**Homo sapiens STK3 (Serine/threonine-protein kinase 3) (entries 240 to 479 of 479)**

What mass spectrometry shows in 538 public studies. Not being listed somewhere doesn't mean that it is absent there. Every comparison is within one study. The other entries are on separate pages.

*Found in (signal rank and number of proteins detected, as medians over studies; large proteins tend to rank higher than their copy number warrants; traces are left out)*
- SK-OV-3 cells: rank 2800 of 4400 (2 studies, 2600 to 3000)
- SCaBER cells: rank 3100 of 5400 (1 study)
- HMy2.C1R cells: rank 3700 of 7700 (1 study)
- MEG-01 cells: rank 3600 of 7300 (2 studies, 3400 to 3800)
- breast tumor: rank 3000 of 5000 (2 studies, 1600 to 4500)
- aortic smooth muscle cells: rank 3100 of 5300 (1 study)
- DKFZ-BT66 cells: rank 3200 of 5700 (1 study)
- LS180 cells: rank 4500 of 11000 (1 study)
- bronchoalveolar lavage fluid: rank 2900 of 4600 (1 study)
- peripheral blood mononuclear cells: rank 3500 of 6500 (2 studies, 2500 to 4400)
- KMS-34 cells: rank 2900 of 4700 (1 study)
- kidney tubulointerstitium: rank 3600 of 6800 (1 study)
- embryonic stem cells: rank 4100 of 9000 (3 studies, 2200 to 4300)
- patient-derived tumoroids: rank 3500 of 6600 (1 study)
- RPMI 8226 cells: rank 3000 of 4900 (1 study)
- CaOV3 cells: rank 3100 of 5000 (1 study)
- MKL-1 cells (Homo sapiens with Merkel cell polyomavirus): rank 2700 of 3900 (1 study)
- OE33 cells: rank 3200 of 5500 (1 study)
- PANC-1 cells: rank 3700 of 7200 (4 studies, 3000 to 4400)
- skin-derived mast cells: rank 2800 of 4100 (1 study)
- DU145 cells: rank 3500 of 6200 (2 studies, 2700 to 4200)
- cardiac organoids: rank 3600 of 6600 (1 study)
- choroid plexus organoids: rank 3500 of 6300 (1 study)
- K562 cells: rank 3700 of 7200 (14 studies, middle half 3200 to 4000)
- KGN cells: rank 2900 of 4100 (1 study)
- U-87 MG cells: rank 4000 of 7900 (2 studies, 3700 to 4300)
- temporal artery: rank 2900 of 4200 (1 study)
- TIG-3 cells: rank 3700 of 6700 (1 study)
- PC-3 cells: rank 3900 of 7200 (6 studies, 820 to 4200)
- SW620 cells: rank 3900 of 7200 (2 studies, 3400 to 4300)
- HCCLM3 cells: rank 3500 of 5800 (1 study)
- pancreatic neuroendocrine neoplasm: rank 3800 of 7000 (1 study)
- MOLT-4 cells: rank 3400 of 5600 (2 studies, 3100 to 3800)
- lentoid bodies: rank 4300 of 8700 (1 study)
- HepG2 cells: rank 4100 of 8000 (6 studies, 3600 to 5400)
- LNCaP cells: rank 3700 of 6400 (4 studies, 1900 to 4600)
- SK-MEL-2 cells: rank 4200 of 8000 (1 study)
- kidney tubular epithelial cells: rank 4500 of 9200 (1 study)
- induced pluripotent stem cells: rank 4100 of 7900 (10 studies, middle half 3700 to 4900)
- HEK293 cells: rank 3900 of 7100 (20 studies, middle half 3300 to 4500)
- bladder cancer cell lines: rank 3300 of 4900 (1 study)
- ARPE-19 cells: rank 4300 of 8300 (1 study)
- midbrain organoids: rank 3800 of 6300 (1 study)
- HAP1 cells: rank 4300 of 8100 (4 studies, 3700 to 5300)
- astrocytes (Homo sapiens with Human immunodeficiency virus 1 with Severe acute respiratory syndrome coronavirus 2): rank 3500 of 5600 (1 study)
- kidney tubules: rank 3300 of 5000 (1 study)
- IMR-90 cells: rank 4100 of 7500 (1 study)
- N/TERT keratinocytes: rank 3300 of 4700 (1 study)
- gastric cancer cell lines: rank 4100 of 7500 (1 study)
- HFFF2 cells: rank 3900 of 6700 (1 study)
- VL-17A cells: rank 3700 of 6100 (1 study)
- astrocytes (Homo sapiens with Severe acute respiratory syndrome coronavirus 2): rank 3600 of 5600 (1 study)
- OV81.2 cells: rank 4100 of 7200 (1 study)
- induced hepatocytes: rank 3700 of 5900 (1 study)
- skin: rank 3500 of 5200 (3 studies, 1800 to 3500)
- head and neck squamous cell carcinoma tumor: rank 4600 of 9200 (1 study)
- astrocytes: rank 3600 of 5600 (1 study)
- OVSAHO cells: rank 3400 of 5000 (1 study)
- UM-UC-3 cells: rank 3500 of 5200 (1 study)
- craniopharyngioma: rank 3500 of 5300 (1 study)
- iPSC-derived astrocytes: rank 4100 of 6900 (2 studies, 3500 to 4600)
- MD55A3 cells: rank 4300 of 7700 (1 study)
- iPSC-derived myoblasts: rank 3700 of 5700 (1 study)
- QBI-293 cells: rank 4100 of 7000 (1 study)
- NCI-H1975 cells: rank 4400 of 7900 (1 study)
- MV4-11 cells: rank 4100 of 6700 (3 studies, 2600 to 4500)
- umbilical vein endothelial cells: rank 4000 of 6500 (1 study)
- EBC-1 cells: rank 4200 of 7100 (1 study)
- A549 cells (Homo sapiens with Influenza B virus): rank 3600 of 5300 (1 study)
- Mast97 cells: rank 4600 of 8700 (1 study)
- H4 cells: rank 3600 of 5100 (1 study)
- HEL92.1.7 cells: rank 3800 of 5800 (1 study)
- A549 cells (Homo sapiens with Human adenovirus C serotype 5): rank 3800 of 5600 (1 study)
- A673 cells: rank 3900 of 5900 (2 studies, 3400 to 4400)
- iPSC-derived microglia: rank 4100 of 6500 (1 study)
- WM239A cells: rank 4300 of 7200 (1 study)
- anterior lens capsule: rank 3700 of 5500 (1 study)
- testis: rank 3800 of 5700 (1 study)
- K029A cells: rank 4100 of 6600 (1 study)
- ovarian clear cell carcinoma cells: rank 4000 of 6100 (1 study)
- sperm: rank 4200 of 6800 (2 studies, 3100 to 5200)
- HEK293 Flp-In cells: rank 4700 of 8400 (1 study)
- colorectal cancer organoids: rank 4000 of 6300 (2 studies, 3800 to 4300)
- skin tumor: rank 4100 of 6500 (1 study)
- DAOY cells: rank 4300 of 7000 (1 study)
- transplanted colon organoids: rank 4200 of 6700 (1 study)
- CD34+ hematopoietic stem/progenitor cells: rank 4300 of 7000 (1 study)
- colon: rank 3900 of 5800 (2 studies, 3200 to 4700)
- esophagus: rank 4000 of 6000 (1 study)
- SW1463 cells: rank 4800 of 8600 (1 study)
- A549-ACE2 cells (Homo sapiens with Severe acute respiratory syndrome-related coronavirus): rank 4000 of 5700 (1 study)
- tumor: rank 4200 of 6200 (1 study)
- Huh7 cells: rank 4700 of 7800 (6 studies, 2900 to 5100)
- Ramos cells: rank 4400 of 6800 (1 study)
- OV231 cells: rank 4500 of 7200 (1 study)
- HPAC cells: rank 4200 of 6100 (1 study)
- KG-1a cells: rank 4200 of 6000 (1 study)
- OCI-AML3 cells: rank 4200 of 6000 (1 study)
- mobilized peripheral blood CD34+ cells: rank 4900 of 8300 (1 study)
- lung tumor: rank 4400 of 6600 (3 studies, 3000 to 4500)
- trophectoderm-like cells: rank 5100 of 8600 (1 study)
- MM.1S cells: rank 4600 of 7000 (3 studies, 4300 to 4800)
- GP2d cells: rank 4300 of 6200 (1 study)
- MFM223 and MDA-MB-231 cells: rank 4600 of 6900 (1 study)
- OPM-2 cells: rank 5000 of 8100 (1 study)
- LS1034 cells: rank 4900 of 7900 (1 study)
- T-REx-293 cells: rank 5200 of 8900 (1 study)
- proximal tubular epithelial cells: rank 4400 of 6400 (1 study)
- KM12 cells: rank 4500 of 6700 (1 study)
- SEM cells: rank 5000 of 8100 (1 study)
- leukemic stem/progenitor cells: rank 4900 of 7800 (1 study)
- endothelial colony forming cells: rank 5200 of 8300 (1 study)
- SK-MEL-28 cells: rank 6100 of 11000 (1 study)
- melanoma cells: rank 5100 of 7400 (1 study)
- KCNR cells: rank 5500 of 8700 (1 study)
- SK-N-BE(2) cells: rank 5100 of 7600 (1 study)
- MAST109 cells: rank 5500 of 8700 (1 study)
- lymphoma cell lines: rank 6000 of 9100 (1 study)

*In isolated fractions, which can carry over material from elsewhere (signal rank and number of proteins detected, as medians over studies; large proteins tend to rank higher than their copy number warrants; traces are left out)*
- fibroblasts, cytosol (Homo sapiens with Murine respirovirus): rank 1100 of 5900 (1 study)
- fibroblasts, cytosol: rank 1200 of 6100 (1 study)
- fibroblasts, organelles: rank 1600 of 6700 (1 study)
- fibroblasts, organelles (Homo sapiens with Murine respirovirus): rank 1600 of 6700 (1 study)
- fibroblasts, nucleus (Homo sapiens with Murine respirovirus): rank 1700 of 6600 (1 study)
- HEK293F cells, cytoplasm: rank 1700 of 5700 (1 study)
- fibroblasts, nucleus: rank 1900 of 6600 (1 study)

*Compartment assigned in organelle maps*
- cytosol: SGBS adipocytes, SGBS preadipocytes, iPSC-CMs, CFBE41o- cells
- cytosol, including cytoskeleton: HCC827 cells, MCF7 cells

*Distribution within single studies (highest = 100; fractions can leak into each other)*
- HCC1954 cells 100, HCC1937 cells 88, HCC1569 cells 78, HCC70 cells 57, down to SK-BR-3 cells 42
- HCC1937 cells 100, BT-549 cells 61, HCC2157 cells 47, MDA-MB-468 cells 45, down to MDA-MB-453 cells 33
- foreskin fibroblasts 100, embryoid bodies 63, induced pluripotent stem cells 52
- SH-4 cells 100, SK-MEL-1 cells 64, A375 cells 64, RPMI-7951 cells 50, down to G-361 cells 25
- SUP-B15 cells 100, NALL-1 cells 57, RCH-ACV cells 55, ALL-PO cells 54, down to MN-60 cells 20
- CAL-33 cells 100, Jurkat cells 47, HEK293T cells 40, SK-N-AS cells 31
- PH5CH hepatocytes 100, HLE cells 47, SNU-182 cells 45, HuH-6 cells 44, down to HepG2 cells 15
- A431 cells 100, LPS141 cells 60, SK-MEL-147 cells 53, BLM cells 52, down to Jurkat cells 22
- Panc 10.05 cells 100, AsPC-1 cells 94, SW1990 cells 70, MIA PaCa-2 cells 32, down to HPAC cells 26
- PH5CM-LTb1 cells 100, PH5CH-LTm cells 97, PH5CH cells 79, HLE cells 37, down to HepG2 cells 12
- fractions of HEK293T cells: REEP5-positive ER membrane vesicles 100, microsomes 46, whole 42

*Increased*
- term vs second trimester gestation, in extracellular vesicles isolated from human amniotic fluid: 1.7-fold (n=6)
- 7 days storage vs immediate processing, citrate tube, in large extracellular vesicles isolated from blood plasma of healthy adults: 12-fold (n=3)
- BT-549 triple-negative breast cancer cells vs non-tumorigenic MCF-10A cells, in human BT-549 breast cancer cells vs human MCF-10A breast epithelial cells: 14-fold (n=9)
- interferon gamma (600 ng/ml, 48 h) vs DMSO vehicle control, in colorectal cancer patient-derived organoid cells expanded in culture: 1.8-fold (n=3)
- embryoid body differentiation vs undifferentiated stem cells, in embryoid bodies differentiated from human HS980 embryonic stem cells vs human HS980 embryonic stem cells: 1.3-fold (n=3)
- 5 µM FRB44 vs untreated, in patient-derived GNS166 glioma stem cells cultured as adherent neural stem cell cultures: 1.5-fold (n=4)
- gefitinib-resistant HCC827/GR vs parental HCC827, in human HCC827 lung adenocarcinoma cells: 1.7-fold (n=3)
- induced hepatocytes vs iPSCs, both control, in induced hepatocytes differentiated from human iPSCs in culture vs human induced pluripotent stem cells: 2-fold (n=5)
- day 1 vs day 0 of neuronal differentiation, in H9 human embryonic stem cells differentiating into induced neurons by NGN2 induction: 1.9-fold (n=2)
- day 2 vs day 0 of neuronal differentiation, in H9 human embryonic stem cells differentiating into induced neurons by NGN2 induction: 2.1-fold (n=2)
- day 4 vs day 0 of neuronal differentiation, in H9 human embryonic stem cells differentiating into induced neurons by NGN2 induction: 1.8-fold (n=2)
- day 6 vs day 0 of neuronal differentiation, in H9 human embryonic stem cells differentiating into induced neurons by NGN2 induction: 1.5-fold (n=2)
- day 17 of differentiation vs day 0, in human induced pluripotent stem cells differentiated into keratinocytes in culture: 2.1-fold (n=5)
- chronic BRAF-inhibitor resistant vs parental, both DMSO-treated, in human K029A melanoma cells: 1.9-fold (n=3)
- differentiation day 3 (72 h) vs proliferating myoblasts (day -1), in immortalized human KM155C25 skeletal muscle satellite cells: 1.5-fold (n=3)
- differentiation day 4 (96 h) vs proliferating myoblasts (day -1), in immortalized human KM155C25 skeletal muscle satellite cells: 1.6-fold (n=3)
- hepatocellular carcinoma tumor vs adjacent non-tumor tissue, in liver tissue from patients with hepatocellular carcinoma: 1.8-fold (n=124)
- long-term estrogen-deprived (LTED) cells in their own estrogen-free medium vs parental cells in normal medium, in human MCF7 breast cancer cells: 1.6-fold (n=3)
- MDA-MB-231 triple-negative breast cancer cells vs non-tumorigenic MCF-10A cells, in human MDA-MB-231 breast cancer cells vs human MCF-10A breast epithelial cells: 4.4-fold (n=9)
- PMA (96 h) vs untreated, in human MO3.13 oligodendroglial cell line: quantified only in PMA 96 h (n=3)
- DOT1L inhibitor plus EZH2 inhibitor vs DMSO, in human OCI-Ly8 diffuse large B cell lymphoma cells: 1.6-fold (n=4)
- castration-resistant LNCaP-AI vs hormone-naive LNCaP tumours, in orthotopic tumours from human LNCaP prostate cancer cells grown in the prostate of male nude mice: 3.6-fold (n=3)
- 2% DMSO vs N2B27 medium without DMSO, in human naive pluripotent stem cells differentiated in 2D culture toward trophectoderm: 2.3-fold

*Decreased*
- 22Rv1 prostate cancer cells vs benign RWPE-1 cells, both in MEM, in human 22Rv1 prostate cancer cells vs human RWPE-1 benign prostate epithelial cells: 1.8-fold (n=3)
- osteogenic induction for 14 days vs growth medium (day 0), mock control cells, in human ASC/TERT1 adipose-derived mesenchymal stem cells carrying an empty vector: 1.5-fold (n=3)
- EBV infection (4 days) vs uninfected, in primary B cells isolated from human peripheral blood and cultured: 1.3-fold (n=3)
- EBV infection (7 days) vs uninfected, in primary B cells isolated from human peripheral blood and cultured: 1.4-fold (n=3)
- EBV infection (14 days) vs uninfected, in primary B cells isolated from human peripheral blood and cultured: 1.4-fold (n=3)
- cortical organoids (IDMA medium) vs undifferentiated iPSCs, in 10-week cortical organoids differentiated from human induced pluripotent stem cells vs human induced pluripotent stem cells (UCLiOO017-A-1 line): quantified only in iPSC (n=3)
- 14 days of differentiation (PBS) vs undifferentiated, in human neural stem cells differentiated in culture for 14 days vs human neural stem cells in culture: quantified only in undifferentiated (n=3)
- TM9SF2 knockdown vs non-targeting shRNA control, in human H460 lung cancer cells: 1.6-fold (n=3)
- auxin-induced UPF1 depletion (18 h) vs DMSO, in human HCT116 cells with auxin-inducible degron-tagged UPF1: 1.6-fold (n=5)
- auxin-induced UPF1 depletion (24 h) vs DMSO, in human HCT116 cells with auxin-inducible degron-tagged UPF1: 1.6-fold (n=4)
- hypoxia (1% O2, 1 week) vs normoxia (21% O2), in human HEK293 wild-type cells: 1.9-fold (n=3)
- RSL3 vs vehicle (DMSO), in human HT-1080 fibrosarcoma cells: 1.4-fold (n=3)
- PSTK knockout vs wild type, in human HT-1080 cells: 1.6-fold (n=5)
- Ngn2-induced neurons (18 days) vs hiPSCs, in human hiPSC-derived Ngn2-induced neurons vs human hiPSCs: 14-fold (n=2)
- iPSC 201B7 vs parental dermal fibroblasts, in human induced pluripotent stem cells 201B7 vs human dermal fibroblasts HDF1388 in culture: 2.3-fold (n=3)
- passage 0 vs day 17 of differentiation, in human induced pluripotent stem cells differentiated into keratinocytes in culture: 1.7-fold (n=5)
- day 5 vs day 0 of doxycycline-induced NGN3 differentiation, in human NGN3-inducible iPSC-derived neurons (NGN3m line) differentiated in culture: 1.7-fold (n=3)
- day 5 vs day 3 of doxycycline-induced NGN3 differentiation, in human NGN3-inducible iPSC-derived neurons (NGN3m line) differentiated in culture: 1.7-fold (n=3)
- day 7 of differentiation vs day 0 iPSCs, in human Ff-I01 iPSCs differentiated into hepatocyte-like cells in 2D culture: 1.8-fold (n=3)
- day 9 of differentiation vs day 0 iPSCs, in human Ff-I01 iPSCs differentiated into hepatocyte-like cells in 2D culture: 1.4-fold (n=3)
- day 11 of differentiation vs day 0 iPSCs, in human Ff-I01 iPSCs differentiated into hepatocyte-like cells in 2D culture: 1.6-fold (n=3)
- day 13 of differentiation vs day 0 iPSCs, in human Ff-I01 iPSCs differentiated into hepatocyte-like cells in 2D culture: 1.8-fold (n=3)
- MALAT1 knockdown vs negative control, in human LM3 hepatocellular carcinoma cells: 2.3-fold (n=3)
- LNCaP prostate cancer cells vs benign RWPE-1 cells, both in MEM, in human LNCaP prostate cancer cells vs human RWPE-1 benign prostate epithelial cells: 3.2-fold (n=3)
- radioresistant vs parental (radiosensitive), in human MDA-MB-231 triple-negative breast cancer cells: 2.2-fold (n=3)
- dexamethasone plus spironolactone 10 µM vs solvent control, in human MM1.S multiple myeloma cells: 1.6-fold (n=4)
- 5 uM brequinar (24 h) vs DMSO, in human PaTu-8988T pancreatic cancer cells: 1.4-fold (n=3)
- PC3 prostate cancer cells vs benign RWPE-1 cells, both in MEM, in human PC3 prostate cancer cells vs human RWPE-1 benign prostate epithelial cells: 2.2-fold (n=3)
- differentiated vs undifferentiated, wild type, in human SH-SY5Y neuroblastoma cells: 1.8-fold (n=3)
- Semliki Forest virus infection vs mock, in human THP-1 cells: 1.9-fold (n=4)
- TBXT-inhibiting DARPin D4 vs control DARPin E3_5, both with non-targeting sgRNA, in human UM-Chor1 chordoma cells expressing Cas9: 1.8-fold (n=3)

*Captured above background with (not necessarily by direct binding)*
- p62 pull-down vs IgG control, untreated cells, in anti-p62 immunoprecipitates from human A549 cells vs IgG control immunoprecipitates from human A549 cells: 19-fold (n=4)
- 3xFLAG-AMBRA1 pull-down vs 3xFLAG alone, both with pevonedistat, in anti-FLAG pull-downs from human BT-12 atypical teratoid rhabdoid tumor cells: quantified only in BT12 AMBRA1 inhibitor (n=5)
- biotin labeling vs no biotin, both after bafilomycin A1 pretreatment, in streptavidin pull-downs from human cells expressing miniTurbo-OPTN-GFP: 8.1-fold (n=4)
- PLK1-3HA pull-down vs control pull-down, in anti-HA pull-downs from human cultured cells arrested in mitosis with nocodazole and treated with BI-2536: 12-fold (n=6)
- TOM20-miniTurbo BioID vs CPT1A-miniTurbo BioID control, in streptavidin pull-downs of biotinylated proteins from human HCT116 cells expressing endogenous miniTurbo fusions: 9.5-fold (n=2)
- SPATA5-GFP pull-down vs untagged control, in anti-GFP pull-downs from human HCT116 cells: 2.1-fold (n=3)
- HA-miniTurboID-DPP9 S730A pull-down vs cells without bait, both with thapsigargin, in streptavidin pull-downs of biotinylated proteins from human HEK293 DPP9 knockout Flp-In T-REx cells: 7-fold (n=2)
- anti-CCT3 IP vs mock IgG IP, cytoplasmic fraction, in pull-downs from the cytoplasmic fraction of DSP-crosslinked human HEK293-F cells: quantified only in cytoplasm CCT3 (n=4)
- XO44 probe vs no probe, in XO44 kinase-probe pull-downs from human HEK293T cells: 3.3-fold (n=2)
- BirA-TAZ pull-down vs BirA empty, in streptavidin BioID pull-downs from human LX-2 hepatic stellate cells: quantified only in BirA-TAZ (n=3)
- XO44 probe vs DMSO without probe, in streptavidin pull-downs from human MV4-11 cells: quantified only in MV4-11 XO44 (n=2)
- XO44 probe vs no-probe vehicle, in XO44 probe pull-downs from human MV4-11 cells: 7.4-fold (n=2)
- 1 µM XO44 probe vs no probe (DMSO only), in XO44 probe pull-downs from human MV4-11 cells: 23-fold (n=2)
- XO44 probe vs DMSO without probe, in streptavidin pull-downs from human RPE1 cells: 4.2-fold (n=2)

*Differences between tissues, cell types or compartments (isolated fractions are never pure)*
- primary adipocytes vs stromal vascular fraction, in Homo sapiens: 1.6-fold higher (n=7)
- cultured fibroblasts vs cultured keratinocytes, in Homo sapiens: 3.5-fold higher (n=5)
- fibroblasts vs iPSCs, in Homo sapiens: 1.9-fold higher (n=3)
- immortalized HCMEC/D3 cells vs primary HBMVEC, in Homo sapiens: 1.7-fold higher (n=3)
- nuclear fraction vs cytoplasmic fraction, in Homo sapiens HEK293F cells: 2.1-fold lower (n=4)
- HepG2 cells vs PH5CH hepatocytes, in Homo sapiens: 6.7-fold lower (n=3)
- HLE cells vs PH5CH hepatocytes, in Homo sapiens: 2.1-fold lower (n=3)
- KURAMOCHI vs CAOV3 cells, in Homo sapiens: 1.6-fold higher (n=6)
- nucleus vs cytosol, in human neural stem cells: 1.7-fold lower (n=4)

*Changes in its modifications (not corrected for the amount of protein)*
- S15 phosphorylation (Q13188): 30 min anti-IgM stimulation vs unstimulated, both with DMSO solvent, in human BL-2 Burkitt lymphoma cells: 2.3-fold higher (n=2)
- S15 phosphorylation (Q13188): CRP-XL (10 µg/ml, 5 min) vs resting, in washed blood platelets from healthy adult volunteers: 1.7-fold higher (n=5)
- S15 phosphorylation (Q13188): glucagon vs vehicle, in human hepatocellular carcinoma cells, phosphopeptide-enriched: 7.4-fold higher (n=4)
- S18 phosphorylation (Q13188): CRP-XL (10 µg/ml, 5 min) vs resting, in washed blood platelets from healthy adult volunteers: 2.4-fold higher (n=5)
- S316 phosphorylation (Q13188): RICTOR shRNA vs scrambled shRNA, both not irradiated, in human ACHN kidney cancer cells with RICTOR shRNA vs human ACHN kidney cancer cells with scrambled shRNA: 3.1-fold higher (n=4)
- S316 phosphorylation (Q13188): activation for 15 min vs unstimulated, in human Jurkat T cells: 3.3-fold higher (n=3)
- S316 phosphorylation (Q13188): activation for 6 h vs unstimulated, in human Jurkat T cells: 3.9-fold higher (n=3)
- S316 phosphorylation (Q13188): activation for 18 h vs unstimulated, in human Jurkat T cells: 3-fold higher (n=3)
- S316 phosphorylation (Q13188): cisplatin for 24 h vs untreated, V5-CT45 cells, in human OVCAR5 ovarian cancer cells: 1.7-fold higher (n=4)
- S316 phosphorylation (Q13188): okadaic acid vs untreated, in human retinal pigment epithelial cells: 2.8-fold lower (n=3)
- S316 phosphorylation (Q13188): 2 µM rosiglitazone vs solvent control, in differentiated human SGBS adipocytes at day 12: 2.2-fold higher (n=4)
- S316 phosphorylation (Q13188): differentiated adipocytes (solvent) vs preadipocytes, in differentiated human SGBS adipocytes at day 12 vs human SGBS preadipocytes: 1.7-fold lower (n=4)
- S316 phosphorylation (Q13188): LB-100 (4 µM, 12 h) vs untreated, in human SW-480 colorectal adenocarcinoma cells: 1.6-fold lower (n=4)
- S385 phosphorylation (Q13188): 30 min anti-IgM stimulation vs unstimulated, both with DMSO solvent, in human BL-2 Burkitt lymphoma cells: 1.6-fold higher (n=2)
- S385 phosphorylation (Q13188): Salmonella infection (30 min) vs uninfected, in human HCT116 cells: 1.7-fold higher (n=3)
- S385 phosphorylation (Q13188): vvDD-IL2 vaccinia virus infection vs mock, in human PANC-1 pancreatic carcinoma cells: 1.3-fold higher (n=4)
- S385 phosphorylation (Q13188): DYRK1B-SFB overexpression (doxycycline, 36 h) vs DYRK1B control line, in human RPE1 epithelial cells: 1.4-fold higher (n=2)
- S385 phosphorylation (Q13188): SCF (8 min) vs untreated, in human skin-derived mast cells cultured from skin: quantified only in SCF 8 min (n=3)
- S392 phosphorylation (Q13188): 10% serum (10 min) vs untreated, in human ML-1 cells: 2.4-fold higher (n=4)
- S406 phosphorylation (Q13188): 10% serum (10 min) vs untreated, in human cardiac myocytes (HCM) in culture: 2.3-fold lower (n=4)
- S406 phosphorylation (Q13188): 10% serum (10 min) vs untreated, in human DLD-1 cells: 1.9-fold lower (n=4)
- S406 phosphorylation (Q13188): 10% serum (10 min) vs untreated, in human ML-1 cells: 2-fold lower (n=4)
- T174 phosphorylation (Q13188): copanlisib plus subasumstat (24 h) vs vehicle control (24 h), in human pancreatic ductal adenocarcinoma cells: 1.6-fold higher (n=3)
- T384 phosphorylation (Q13188): RICTOR shRNA vs scrambled shRNA, both after ionizing irradiation, in human ACHN kidney cancer cells with RICTOR shRNA vs human ACHN kidney cancer cells with scrambled shRNA: 7.9-fold higher (n=4)
- T384 phosphorylation (Q13188): vvDD-IL2 vaccinia virus infection vs mock, in human PANC-1 pancreatic carcinoma cells: 1.4-fold lower (n=4)